== Homo sapiens BDNF/NT-3 growth factors receptor (NTRK2) ==

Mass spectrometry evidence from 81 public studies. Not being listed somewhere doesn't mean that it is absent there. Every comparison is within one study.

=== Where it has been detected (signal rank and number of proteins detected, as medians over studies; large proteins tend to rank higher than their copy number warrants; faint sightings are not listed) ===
  CA1 region of hippocampus  rank 800 of 5300 (1 study)
  entorhinal cortex  rank 870 of 4800 (1 study)
  perirhinal cortex  rank 990 of 4900 (1 study)
  cerebrospinal fluid  rank 440 of 920 (17 studies, middle half 290 to 500)
  white matter  rank 1200 of 5200 (2 studies, 980 to 1500)
  temporal cortex  rank 1200 of 4800 (2 studies, 900 to 1500)
  motor cortex  rank 960 of 3000 (1 study)
  brainstem  rank 1100 of 4000 (1 study)
  temporal lobe  rank 1100 of 3800 (1 study)
  parietal cortex  rank 1200 of 3700 (1 study)
  occipital cortex  rank 1300 of 3800 (1 study)
  frontal cortex  rank 1300 of 3900 (4 studies, 980 to 1400)
  hippocampus  rank 1500 of 4200 (3 studies, 1000 to 1600)
  cortical organoids  rank 1700 of 5500 (2 studies, 1300 to 2000)
  cerebral cortex  rank 1800 of 5500 (5 studies, 980 to 3400)
  dentate gyrus  rank 1700 of 4900 (1 study)
  substantia nigra  rank 1800 of 5000 (2 studies, 1200 to 2500)
  medulla oblongata  rank 1400 of 2900 (1 study)
  prefrontal cortex  rank 1900 of 5000 (2 studies, 830 to 2900)
  premotor cortex  rank 1600 of 3700 (1 study)
  anterior lens capsule  rank 2000 of 5500 (1 study)
  high-grade glioma  rank 2100 of 4600 (1 study)
  cerebellum  rank 1900 of 3700 (3 studies, 1800 to 2200)
  LGG275 astrocytoma cells  rank 2500 of 5300 (1 study)
  differentiated neural progenitor cells  rank 2700 of 5900 (1 study)
  iPSC-derived neural cells  rank 3300 of 8300 (1 study)
  brain  rank 2600 of 5100 (3 studies, 1300 to 3800)
  dorsolateral prefrontal cortex  rank 2000 of 2800 (1 study)
  hippocampal graft (Homo sapiens with Mus musculus)  rank 3300 of 7600 (1 study)
  retina  rank 2500 of 4100 (2 studies, 1300 to 3700)
  cerebral organoids  rank 3300 of 6100 (5 studies, 1800 to 3600)
  valve interstitial cells  rank 3700 of 7600 (1 study)
  iPSC-derived neuronal cells  rank 3800 of 7600 (1 study)
  midbrain organoids  rank 3600 of 6300 (1 study)
  iPSC-derived astrocytes (Homo sapiens with JC polyomavirus)  rank 4300 of 7600 (1 study)
  thoracic aorta  rank 4100 of 6800 (1 study)
  SH-SY5Y cells  rank 4400 of 7500 (1 study)

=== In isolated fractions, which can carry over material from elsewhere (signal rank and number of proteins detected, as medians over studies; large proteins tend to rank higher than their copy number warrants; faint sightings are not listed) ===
  angular gyrus, Sarkosyl-soluble fraction  rank 590 of 4000 (1 study)
  blood plasma, depleted of abundant proteins  rank 440 of 2200 (3 studies, 250 to 630)
  angular gyrus, sarkosyl-insoluble fraction  rank 1100 of 7500 (1 study)
  iPSC-derived astrocytes, extracellular vesicles  rank 800 of 3600 (1 study)
  TOM-1 cells, cell surface  rank 660 of 2300 (1 study)
  cerebral cortex, synaptoneurosomes  rank 1500 of 5400 (1 study)

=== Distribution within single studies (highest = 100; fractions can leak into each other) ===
  TOM-1 cells cell surface 100, BV-173 cells cell surface 10

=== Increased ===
  serum from human adults depleted of abundant proteins | 4 months after COVID-19 vs acute phase | 2.5-fold (n=16)
  human cerebral organoids derived from stem cells | day 70 vs day 0 of differentiation | 1.6-fold (n=4)
  human cerebral organoids derived from stem cells | day 120 vs day 0 of differentiation | 1.8-fold (n=4)
  10-week cortical organoids differentiated from human induced pluripotent stem cells vs human induced pluripotent stem cells (UCLiOO017-A-1 line) | cortical organoids (IDMA medium) vs undifferentiated iPSCs | quantified only in IDMA organoid (n=3)
  10-week cortical organoids differentiated from human induced pluripotent stem cells vs human induced pluripotent stem cells (UCLiOO017-A-1 line) | cortical organoids (BrainPhys medium) vs undifferentiated iPSCs | quantified only in BrainPhys organoid (n=3)
  human neural stem cells differentiated in culture for 14 days vs human neural stem cells in culture | 14 days of differentiation (PBS) vs undifferentiated | 2.1-fold (n=3)
  human hiPSC-derived Ngn2-induced neurons vs human hiPSCs | Ngn2-induced neurons (18 days) vs hiPSCs | 32-fold (n=2)
  human iPSC-derived cells carrying doxycycline-inducible NGN2, cultured feeder-free | day 14 of neuronal induction vs undifferentiated iPSCs | quantified only in Day 14 neurons (n=3)
  human KOLF2.1J iPSCs differentiated into neurons in culture | day 10 of neuronal differentiation vs undifferentiated iPSCs | 6.2-fold (n=5)
  human KOLF2.1J iPSCs differentiated into neurons in culture | day 14 of neuronal differentiation vs undifferentiated iPSCs | 21-fold (n=5)
  human KOLF2.1J iPSCs differentiated into neurons in culture | day 21 of neuronal differentiation vs undifferentiated iPSCs | 30-fold (n=5)
  human KOLF2.1J iPSCs differentiated into neurons in culture | day 28 of neuronal differentiation vs undifferentiated iPSCs | 29-fold (n=5)
  early-stage non-small cell lung cancer tumours | squamous cell carcinoma vs adenocarcinoma | 4.7-fold (n=32)
  human ReNcell neural stem cells differentiated into neurons | day 3 vs day 0 of neuronal induction, 2D culture | 4.6-fold (n=2)
  human ReNcell neural stem cells differentiated into neurons | day 8 vs day 0 of neuronal induction, 2D culture | 5.9-fold (n=2)
  human ReNcell neural stem cells differentiated into neurons | day 18 vs day 0 of neuronal induction, 2D culture | 4.2-fold (n=2)
  human ReNcell neural stem cells differentiated into neurons | day 3 vs day 0 of neuronal induction, 3D culture | 8-fold (n=2); this study has 2 more such comparisons
  urine of adult people | CKD stage 3 vs healthy controls | 4.8-fold (n=6)

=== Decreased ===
  high-abundance-protein-depleted serum from adult humans | COVID-19 patients vs healthy controls | 1.4-fold (n=7)
  cerebrospinal fluid from human donors | 0.1% blood spike-in vs no blood | 1.7-fold (n=4)
  patient-derived GNS166 glioma stem cells cultured as adherent neural stem cell cultures | 5 µM FRB44 vs untreated | 2.1-fold (n=4)
  patient-derived GNS166 glioma stem cells cultured as adherent neural stem cell cultures | 5 µM FRB56 vs untreated | 2.8-fold (n=4)
  early-stage non-small cell lung cancer tumours | large cell carcinoma vs adenocarcinoma | 1.4-fold (n=22)

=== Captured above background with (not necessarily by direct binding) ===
  streptavidin pull-downs from patient-derived glioblastoma culture U3047MG | endocytosed biotinylated capture vs control capture, hypoxia | quantified only in Endocytosed hypoxia (n=3)

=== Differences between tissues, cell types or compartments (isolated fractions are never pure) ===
  cortical brain tissue of healthy adult humans | isolated cerebral vessels vs bulk cortical tissue | 3.9-fold lower (n=4)
  Homo sapiens cerebrospinal fluid | extracellular vesicles vs input CSF | 3.6-fold lower (n=2, technical repeats)